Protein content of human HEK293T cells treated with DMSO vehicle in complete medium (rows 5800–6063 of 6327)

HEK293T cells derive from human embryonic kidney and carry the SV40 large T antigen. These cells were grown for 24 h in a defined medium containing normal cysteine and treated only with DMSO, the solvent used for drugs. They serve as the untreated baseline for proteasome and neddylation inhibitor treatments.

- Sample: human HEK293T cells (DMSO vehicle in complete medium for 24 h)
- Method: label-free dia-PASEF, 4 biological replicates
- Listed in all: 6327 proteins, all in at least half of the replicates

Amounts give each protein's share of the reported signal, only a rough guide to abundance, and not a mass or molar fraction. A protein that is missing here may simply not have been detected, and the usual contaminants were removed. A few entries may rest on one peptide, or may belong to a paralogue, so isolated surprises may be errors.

INPP5E (Phosphatidylinositol polyphosphate 5-phosphatase type IV): 3 ppm, found in 3 of 4; RHOG (Rho-related GTP-binding protein RhoG): 3 ppm; UQCR11 (Cytochrome b-c1 complex subunit 10): 3 ppm, found in 3 of 4; IQGAP2 (Ras GTPase-activating-like protein IQGAP2): 2.9 ppm, found in 3 of 4; BTBD2 (BTB/POZ domain-containing protein 2): 2.9 ppm; OBSL1 (Obscurin-like protein 1): 2.9 ppm, found in 2 of 4; TBC1D22A (TBC1 domain family member 22A): 2.9 ppm; CDKN2D (Cyclin-dependent kinase 4 inhibitor D): 2.9 ppm; ATL2 (Atlastin-2): 2.9 ppm, found in 3 of 4; TGFBR1 (TGF-beta receptor type-1): 2.9 ppm; CALCB (Calcitonin gene-related peptide 2): 2.9 ppm, found in 2 of 4; TRAF3IP2 (E3 ubiquitin ligase TRAF3IP2): 2.9 ppm, found in 3 of 4; RICTOR (Rapamycin-insensitive companion of mTOR): 2.9 ppm, found in 3 of 4; URB1 (Nucleolar pre-ribosomal-associated protein 1): 2.9 ppm, found in 3 of 4; HMX1 (Homeobox protein HMX1): 2.9 ppm, found in 2 of 4.
CLSTN1 (Calsyntenin-1): 2.9 ppm; FRMD4A (FERM domain-containing protein 4A): 2.9 ppm; MIPOL1 (Mirror-image polydactyly gene 1 protein): 2.9 ppm; TRMT5 (tRNA (guanine(37)-N(1))-methyltransferase): 2.9 ppm, found in 2 of 4; RCL1 (RNA 3'-terminal phosphate cyclase-like protein): 2.9 ppm, found in 3 of 4; ITM2B (Integral membrane protein 2B): 2.9 ppm, found in 3 of 4; MAPKBP1 (Mitogen-activated protein kinase-binding protein 1): 2.9 ppm; NCLN (BOS complex subunit NCLN): 2.9 ppm, found in 3 of 4; RRM2B (Ribonucleoside-diphosphate reductase subunit M2 B): 2.9 ppm, found in 2 of 4; NAB2 (NGFI-A-binding protein 2): 2.9 ppm, found in 2 of 4; PRPF39 (Pre-mRNA-processing factor 39): 2.9 ppm, found in 3 of 4; TBP (TATA-box-binding protein): 2.8 ppm, found in 2 of 4; BCL2L11 (Bcl-2-like protein 11): 2.8 ppm, found in 3 of 4; DHX34 (Probable ATP-dependent RNA helicase DHX34): 2.8 ppm, found in 3 of 4; ASMTL (Probable bifunctional dTTP/UTP pyrophosphatase/methyltransferase protein): 2.8 ppm.
PPIC (Peptidyl-prolyl cis-trans isomerase C): 2.8 ppm, found in 3 of 4; USP3 (Ubiquitin carboxyl-terminal hydrolase 3): 2.8 ppm; ANAPC4 (Anaphase-promoting complex subunit 4): 2.8 ppm, found in 3 of 4; WDR76 (WD repeat-containing protein 76): 2.8 ppm, found in 3 of 4; ADAM10 (Disintegrin and metalloproteinase domain-containing protein 10): 2.8 ppm, found in 3 of 4; ATRN (Attractin): 2.8 ppm, found in 3 of 4; NT5C2 (Cytosolic purine 5'-nucleotidase): 2.8 ppm; MIS12 (Protein MIS12 homolog): 2.8 ppm, found in 3 of 4; ELP3 (Elongator complex protein 3): 2.8 ppm; CTBS (Di-N-acetylchitobiase): 2.8 ppm, found in 2 of 4; NBL1 (Neuroblastoma suppressor of tumorigenicity 1): 2.8 ppm, found in 3 of 4; COL9A3 (Collagen alpha-3(IX) chain): 2.8 ppm; WDR54 (WD repeat-containing protein 54): 2.8 ppm; MTMR6 (Phosphatidylinositol-3,5-bisphosphate 3-phosphatase MTMR6): 2.8 ppm, found in 2 of 4; OGFRL1 (Opioid growth factor receptor-like protein 1): 2.7 ppm.
MRPS26 (Small ribosomal subunit protein mS26): 2.7 ppm, found in 3 of 4; CENPP (Centromere protein P): 2.7 ppm, found in 3 of 4; LXN (Latexin): 2.7 ppm; THG1L (Probable tRNA(His) guanylyltransferase): 2.7 ppm; C2CD2L (Phospholipid transfer protein C2CD2L): 2.7 ppm; RNF13 (E3 ubiquitin-protein ligase RNF13): 2.7 ppm; FAM8A1 (Protein FAM8A1): 2.7 ppm; TAOK1 (Serine/threonine-protein kinase TAO1): 2.7 ppm; HSF2 (Heat shock factor protein 2): 2.7 ppm, found in 3 of 4; TAF6L (TAF6-like RNA polymerase II p300/CBP-associated factor-associated factor 65 kDa subunit 6L): 2.7 ppm; TAF4B (Transcription initiation factor TFIID subunit 4B): 2.7 ppm; BIRC2 (Baculoviral IAP repeat-containing protein 2): 2.7 ppm, found in 2 of 4; CASKIN1 (Caskin-1): 2.7 ppm; ZNF92 (Zinc finger protein 92): 2.7 ppm, found in 2 of 4; SIL1 (Nucleotide exchange factor SIL1): 2.7 ppm.
HIP1R (Huntingtin-interacting protein 1-related protein): 2.7 ppm, found in 3 of 4; MAIP1 (m-AAA protease-interacting protein 1, mitochondrial): 2.7 ppm; COL6A2 (Collagen alpha-2(VI) chain): 2.7 ppm, found in 3 of 4; PRKAA1 (5'-AMP-activated protein kinase catalytic subunit alpha-1): 2.7 ppm; CCDC71 (Coiled-coil domain-containing protein 71): 2.7 ppm, found in 3 of 4; PTGES2 (Prostaglandin E synthase 2): 2.7 ppm; TSEN2 (tRNA-splicing endonuclease subunit Sen2): 2.7 ppm, found in 3 of 4; FN3KRP (Ketosamine-3-kinase): 2.7 ppm, found in 3 of 4; GALNT2 (Polypeptide N-acetylgalactosaminyltransferase 2): 2.6 ppm, found in 3 of 4; FAM120C (Constitutive coactivator of PPAR-gamma-like protein 2): 2.6 ppm; RINT1 (RAD50-interacting protein 1): 2.6 ppm, found in 3 of 4; BDH2 (Dehydrogenase/reductase SDR family member 6): 2.6 ppm; SLC5A6 (Sodium-dependent multivitamin transporter): 2.6 ppm; TBX1 (T-box transcription factor TBX1): 2.6 ppm, found in 3 of 4; TTC38 (Tetratricopeptide repeat protein 38): 2.6 ppm, found in 3 of 4.
XPO7 (Exportin-7): 2.6 ppm, found in 3 of 4; CRACDL (CRACD-like protein): 2.6 ppm; ORC5 (Origin recognition complex subunit 5): 2.6 ppm, found in 2 of 4; L3HYPDH (Trans-3-hydroxy-L-proline dehydratase): 2.6 ppm, found in 2 of 4; WASHC5 (WASH complex subunit 5): 2.6 ppm; TRIM23 (E3 ubiquitin-protein ligase TRIM23): 2.6 ppm; ORC4 (Origin recognition complex subunit 4): 2.6 ppm; NQO2 (Ribosyldihydronicotinamide dehydrogenase [quinone]): 2.6 ppm, found in 3 of 4; NFIX (Nuclear factor 1 X-type): 2.6 ppm; SPRYD3 (SPRY domain-containing protein 3): 2.6 ppm; ECT2 (Protein ECT2): 2.6 ppm, found in 2 of 4; SLC5A3 (Sodium/myo-inositol cotransporter): 2.6 ppm, found in 2 of 4; WWP2 (NEDD4-like E3 ubiquitin-protein ligase WWP2): 2.6 ppm; VAC14 (Protein VAC14 homolog): 2.6 ppm, found in 3 of 4; KDM7A (Lysine-specific demethylase 7A): 2.6 ppm, found in 3 of 4.
FAM89B (Leucine repeat adapter protein 25): 2.6 ppm; RNF149 (E3 ubiquitin-protein ligase RNF149): 2.5 ppm; ZNF462 (Zinc finger protein 462): 2.5 ppm; LRRC42 (Leucine-rich repeat-containing protein 42): 2.5 ppm; SAPCD2 (Suppressor APC domain-containing protein 2): 2.5 ppm, found in 3 of 4; ICAM5 (Intercellular adhesion molecule 5): 2.5 ppm, found in 3 of 4; OSBPL6 (Oxysterol-binding protein-related protein 6): 2.5 ppm, found in 3 of 4; LRRC20 (Leucine-rich repeat-containing protein 20): 2.5 ppm; KIF3B (Kinesin-like protein KIF3B): 2.5 ppm; INO80D (INO80 complex subunit D): 2.5 ppm; WLS (Protein wntless homolog): 2.5 ppm, found in 3 of 4; RPTOR (Regulatory-associated protein of mTOR): 2.5 ppm; MRPL38 (Large ribosomal subunit protein mL38): 2.5 ppm; LIMK2 (LIM domain kinase 2): 2.5 ppm; PSD3 (PH and SEC7 domain-containing protein 3): 2.5 ppm, found in 2 of 4.
VAMP1 (Vesicle-associated membrane protein 1): 2.5 ppm, found in 3 of 4; RAD9A (Cell cycle checkpoint control protein RAD9A): 2.5 ppm, found in 3 of 4; SYNE1 (Nesprin-1): 2.5 ppm; CCNH (Cyclin-H): 2.5 ppm; BRSK2 (Serine/threonine-protein kinase BRSK2): 2.5 ppm; NELFCD (Negative elongation factor C/D): 2.5 ppm; DCAF10 (DDB1- and CUL4-associated factor 10): 2.5 ppm, found in 3 of 4; DPM1 (Dolichol-phosphate mannosyltransferase subunit 1): 2.4 ppm; SLC38A9 (Neutral amino acid transporter 9): 2.4 ppm, found in 3 of 4; GLRX2 (Glutaredoxin-2, mitochondrial): 2.4 ppm; PCMTD2 (Protein-L-isoaspartate O-methyltransferase domain-containing protein 2): 2.4 ppm; P3H3 (Prolyl 3-hydroxylase 3): 2.4 ppm, found in 2 of 4; CEPT1 (Choline/ethanolaminephosphotransferase 1): 2.4 ppm, found in 3 of 4; MON2 (Protein MON2 homolog): 2.4 ppm; HLA-DPB1 (HLA class II histocompatibility antigen, DP beta 1 chain): 2.4 ppm, found in 2 of 4.
HIBCH (3-hydroxyisobutyryl-CoA hydrolase, mitochondrial): 2.4 ppm, found in 2 of 4; SRR (Serine racemase): 2.4 ppm, found in 3 of 4; DYNLL2 (Dynein light chain 2, cytoplasmic): 2.4 ppm; PPM1H (Protein phosphatase 1H): 2.4 ppm; ZNF394 (Zinc finger protein 394): 2.4 ppm; PCDH10 (Protocadherin-10): 2.4 ppm, found in 2 of 4; SLC4A7 (Sodium bicarbonate cotransporter 3): 2.4 ppm; MBD6 (Methyl-CpG-binding domain protein 6): 2.4 ppm; BRMS1 (Breast cancer metastasis-suppressor 1): 2.4 ppm, found in 2 of 4; ATP6AP2 (Renin receptor): 2.4 ppm, found in 2 of 4; TOR2A (Torsin-2A): 2.4 ppm, found in 2 of 4; SLC25A28 (Mitoferrin-2): 2.4 ppm; MTARC1 (Mitochondrial amidoxime-reducing component 1): 2.3 ppm, found in 2 of 4; CRIM1 (Cysteine-rich motor neuron 1 protein): 2.3 ppm, found in 3 of 4; TUB (Tubby protein homolog): 2.3 ppm.
ATL3 (Atlastin-3): 2.3 ppm, found in 3 of 4; SLC1A4 (Neutral amino acid transporter A): 2.3 ppm, found in 2 of 4; CREB3L2 (Cyclic AMP-responsive element-binding protein 3-like protein 2): 2.3 ppm, found in 3 of 4; DPYSL4 (Dihydropyrimidinase-related protein 4): 2.3 ppm, found in 2 of 4; CNOT7 (CCR4-NOT transcription complex subunit 7): 2.3 ppm, found in 3 of 4; STK11IP (Serine/threonine-protein kinase 11-interacting protein): 2.3 ppm, found in 3 of 4; BRI3BP (BRI3-binding protein): 2.3 ppm, found in 3 of 4; STK33 (Serine/threonine-protein kinase 33): 2.3 ppm, found in 3 of 4; SPATA24 (Spermatogenesis-associated protein 24): 2.3 ppm, found in 2 of 4; MSRA (Mitochondrial peptide methionine sulfoxide reductase): 2.3 ppm; GOLPH3L (Golgi phosphoprotein 3-like): 2.3 ppm, found in 3 of 4; ZBTB43 (Zinc finger and BTB domain-containing protein 43): 2.3 ppm, found in 3 of 4; ZNF317 (Zinc finger protein 317): 2.3 ppm; COG7 (Conserved oligomeric Golgi complex subunit 7): 2.3 ppm, found in 2 of 4; CLN5 (Bis(monoacylglycero)phosphate synthase CLN5): 2.3 ppm.
HSP90AA5P (Putative heat shock protein HSP 90-alpha A5): 2.3 ppm, found in 2 of 4; ZNF385A (Zinc finger protein 385A): 2.3 ppm; ALPL (Alkaline phosphatase, tissue-nonspecific isozyme): 2.3 ppm; SYP (Synaptophysin): 2.3 ppm, found in 3 of 4; NHS (Actin remodeling regulator NHS): 2.3 ppm, found in 2 of 4; RIPOR1 (Rho family-interacting cell polarization regulator 1): 2.2 ppm, found in 3 of 4; IBA57 (Iron-sulfur cluster assembly factor IBA57, mitochondrial): 2.2 ppm, found in 3 of 4; ITGA2 (Integrin alpha-2): 2.2 ppm; YIPF1 (Protein YIPF1): 2.2 ppm; ARIH2 (E3 ubiquitin-protein ligase ARIH2): 2.2 ppm, found in 3 of 4; ZNF71 (Endothelial zinc finger protein induced by tumor necrosis factor alpha): 2.2 ppm, found in 3 of 4; MED27 (Mediator of RNA polymerase II transcription subunit 27): 2.2 ppm, found in 2 of 4; ME2 (NAD-dependent malic enzyme, mitochondrial): 2.2 ppm, found in 3 of 4; TRAPPC4 (Trafficking protein particle complex subunit 4): 2.2 ppm, found in 2 of 4; ALKBH6 (Probable RNA/DNA demethylase ALKBH6): 2.2 ppm, found in 2 of 4.
ID2 (DNA-binding protein inhibitor ID-2): 2.2 ppm, found in 2 of 4; PTBP3 (Polypyrimidine tract-binding protein 3): 2.2 ppm, found in 2 of 4; ABCD3 (ATP-binding cassette sub-family D member 3): 2.2 ppm, found in 3 of 4; PACC1 (Proton-activated chloride channel): 2.2 ppm, found in 3 of 4; DZIP3 (E3 ubiquitin-protein ligase DZIP3): 2.2 ppm, found in 3 of 4; TMX4 (Thioredoxin-related transmembrane protein 4): 2.2 ppm, found in 3 of 4; SHPK (Sedoheptulokinase): 2.2 ppm, found in 3 of 4; MAP3K1 (Mitogen-activated protein kinase kinase kinase 1): 2.2 ppm; APOE (Apolipoprotein E): 2.2 ppm, found in 2 of 4; AFAP1L2 (Actin filament-associated protein 1-like 2): 2.2 ppm, found in 3 of 4; ZNF19 (Zinc finger protein 19): 2.2 ppm, found in 3 of 4; MRPL19 (Large ribosomal subunit protein bL19m): 2.2 ppm, found in 3 of 4; TEX9 (Testis-expressed protein 9): 2.2 ppm, found in 3 of 4; SEMA4C (Semaphorin-4C): 2.2 ppm; SERINC1 (Serine incorporator 1): 2.2 ppm, found in 2 of 4.
RNF11 (RING finger protein 11): 2.2 ppm, found in 3 of 4; SHKBP1 (SH3KBP1-binding protein 1): 2.2 ppm; DYNC2I2 (Cytoplasmic dynein 2 intermediate chain 2): 2.2 ppm; SLC12A9 (Solute carrier family 12 member 9): 2.1 ppm; GNB4 (Guanine nucleotide-binding protein subunit beta-4): 2.1 ppm; TMEM33 (Transmembrane protein 33): 2.1 ppm, found in 2 of 4; FIRRM (FIGNL1-interacting regulator of recombination and mitosis): 2.1 ppm, found in 3 of 4; NCAPG2 (Condensin-2 complex subunit G2): 2.1 ppm, found in 3 of 4; TMCO1 (Calcium load-activated calcium channel): 2.1 ppm; DCAKD (Dephospho-CoA kinase domain-containing protein): 2.1 ppm, found in 2 of 4; PPFIBP2 (Liprin-beta-2): 2.1 ppm, found in 3 of 4; TMOD1 (Tropomodulin-1): 2.1 ppm, found in 2 of 4; BEX5 (Protein BEX5): 2.1 ppm, found in 3 of 4; POLRMT (DNA-directed RNA polymerase, mitochondrial): 2.1 ppm; CDC23 (Cell division cycle protein 23 homolog): 2.1 ppm.
DHPS (Deoxyhypusine synthase): 2.1 ppm; FAR1 (Fatty acyl-CoA reductase 1): 2.1 ppm, found in 2 of 4; CEP15 (Centrosomal protein 15): 2.1 ppm, found in 3 of 4; ARHGAP35 (Rho GTPase-activating protein 35): 2.1 ppm, found in 2 of 4; GRK2 (Beta-adrenergic receptor kinase 1): 2.1 ppm; TBC1D10A (TBC1 domain family member 10A): 2.1 ppm, found in 3 of 4; UBXN6 (UBX domain-containing protein 6): 2 ppm, found in 3 of 4; CDC42SE1 (CDC42 small effector protein 1): 2 ppm, found in 2 of 4; JAG2 (Protein jagged-2): 2 ppm, found in 3 of 4; ABCC4 (ATP-binding cassette sub-family C member 4): 2 ppm, found in 3 of 4; ERCC2 (General transcription and DNA repair factor IIH helicase subunit XPD): 2 ppm, found in 2 of 4; FANCA (Fanconi anemia group A protein): 2 ppm, found in 3 of 4; CARNMT1 (Carnosine N-methyltransferase): 2 ppm, found in 3 of 4; RAB5A (Ras-related protein Rab-5A): 2 ppm, found in 2 of 4; E2F6 (Transcription factor E2F6): 2 ppm, found in 3 of 4.
GJC1 (Gap junction gamma-1 protein): 2 ppm; CCN1 (CCN family member 1): 2 ppm, found in 2 of 4; GNG7 (Guanine nucleotide-binding protein G(I)/G(S)/G(O) subunit gamma-7): 2 ppm; ERAL1 (GTPase Era, mitochondrial): 2 ppm; FAM120B (Constitutive coactivator of peroxisome proliferator-activated receptor gamma): 2 ppm, found in 2 of 4; TMEM209 (Transmembrane protein 209): 2 ppm, found in 2 of 4; UNC13B (Protein unc-13 homolog B): 1.9 ppm, found in 2 of 4; SAP30L (Histone deacetylase complex subunit SAP30L): 1.9 ppm; SH2B1 (SH2B adapter protein 1): 1.9 ppm; ESPL1 (Separin): 1.9 ppm; RCCD1 (RCC1 domain-containing protein 1): 1.9 ppm, found in 2 of 4; LCLAT1 (Lysocardiolipin acyltransferase 1): 1.9 ppm, found in 2 of 4; RBPJ (Recombining binding protein suppressor of hairless): 1.9 ppm, found in 3 of 4; STT3B (Dolichyl-diphosphooligosaccharide--protein glycosyltransferase subunit STT3B): 1.9 ppm, found in 2 of 4; ATG12 (Ubiquitin-like protein ATG12): 1.9 ppm, found in 2 of 4.
PGM2L1 (Glucose 1,6-bisphosphate synthase): 1.9 ppm, found in 2 of 4; KMT5B (Histone-lysine N-methyltransferase KMT5B): 1.9 ppm; TRAPPC1 (Trafficking protein particle complex subunit 1): 1.9 ppm; FBXO2 (F-box only protein 2): 1.9 ppm, found in 3 of 4; MERTK (Tyrosine-protein kinase Mer): 1.9 ppm, found in 3 of 4; POLR3H (DNA-directed RNA polymerase III subunit RPC8): 1.9 ppm, found in 2 of 4; RBM15B (Putative RNA-binding protein 15B): 1.9 ppm, found in 3 of 4; JAGN1 (Protein jagunal homolog 1): 1.9 ppm, found in 2 of 4; SELENOS (Selenoprotein S): 1.9 ppm; ZCCHC2 (Zinc finger CCHC domain-containing protein 2): 1.9 ppm, found in 3 of 4; RAB23 (Ras-related protein Rab-23): 1.9 ppm, found in 3 of 4; ACADSB (Short/branched chain specific acyl-CoA dehydrogenase, mitochondrial): 1.9 ppm, found in 2 of 4; CALY (Neuron-specific vesicular protein calcyon): 1.9 ppm, found in 2 of 4; ZNF697 (Zinc finger protein 697): 1.9 ppm, found in 3 of 4; ARL6IP6 (ADP-ribosylation factor-like protein 6-interacting protein 6): 1.9 ppm, found in 3 of 4.
BUD23 (18S rRNA (guanine-N(7))-methyltransferase): 1.9 ppm, found in 3 of 4; VPS51 (Vacuolar protein sorting-associated protein 51 homolog): 1.8 ppm, found in 3 of 4; CDS2 (Phosphatidate cytidylyltransferase 2): 1.8 ppm, found in 2 of 4; TRIM7 (E3 ubiquitin-protein ligase TRIM7): 1.8 ppm; CCDC77 (Coiled-coil domain-containing protein 77): 1.8 ppm, found in 2 of 4; GNG4 (Guanine nucleotide-binding protein G(I)/G(S)/G(O) subunit gamma-4): 1.8 ppm, found in 2 of 4; TMEM205 (Transmembrane protein 205): 1.8 ppm, found in 3 of 4; CIAO2A (Cytosolic iron-sulfur assembly component 2A): 1.8 ppm, found in 2 of 4; PLCL1 (Inactive phospholipase C-like protein 1): 1.8 ppm, found in 3 of 4; FAM13A (Protein FAM13A): 1.8 ppm; MDM1 (Nuclear protein MDM1): 1.8 ppm, found in 2 of 4; AP3S2 (AP-3 complex subunit sigma-2): 1.8 ppm, found in 2 of 4; FAM221A (Protein FAM221A): 1.8 ppm; FOXN3 (Forkhead box protein N3): 1.7 ppm, found in 3 of 4; DUSP9 (Dual specificity protein phosphatase 9): 1.7 ppm.
CCHCR1 (Coiled-coil alpha-helical rod protein 1): 1.7 ppm, found in 3 of 4; GTF2H1 (General transcription factor IIH subunit 1): 1.7 ppm, found in 2 of 4; PLK1 (Serine/threonine-protein kinase PLK1): 1.7 ppm, found in 3 of 4; BCAP29 (B-cell receptor-associated protein 29): 1.7 ppm; DYNC2LI1 (Cytoplasmic dynein 2 light intermediate chain 1): 1.7 ppm, found in 3 of 4; ATP1A3 (Sodium/potassium-transporting ATPase subunit alpha-3): 1.7 ppm, found in 3 of 4; UBE2L6 (Ubiquitin/ISG15-conjugating enzyme E2 L6): 1.7 ppm, found in 3 of 4; PLAUR (Urokinase plasminogen activator surface receptor): 1.7 ppm, found in 2 of 4; ASCC3 (Activating signal cointegrator 1 complex subunit 3): 1.7 ppm, found in 2 of 4.